REP15 (Rab15 effector protein), Homo sapiens

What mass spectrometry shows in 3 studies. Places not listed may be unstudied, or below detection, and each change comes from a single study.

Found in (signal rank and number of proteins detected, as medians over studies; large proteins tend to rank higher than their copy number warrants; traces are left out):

- colon goblet cells; no. 2900 of 6800 (1 study)
- transplanted colon organoids; no. 3100 of 4700 (1 study)
- colon organoids; no. 4800 of 7500 (1 study)
- colorectal tumor; no. 5800 of 10000 (1 study)

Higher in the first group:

- differentiated cells vs stem cells [differentiated epithelial cells of human colon organoids grown in vitro vs stem cells of human colon organoids grown in vitro]: 2.3× (n=3)
- goblet cells vs stem cells [goblet cells of human colon organoids grown in vitro vs stem cells of human colon organoids grown in vitro]: 3.3× (n=3)

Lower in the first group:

- colon tumour vs non-tumour mucosa [extracellular vesicles isolated from the interstitium of human colon tissue]: 3.9× (n=10)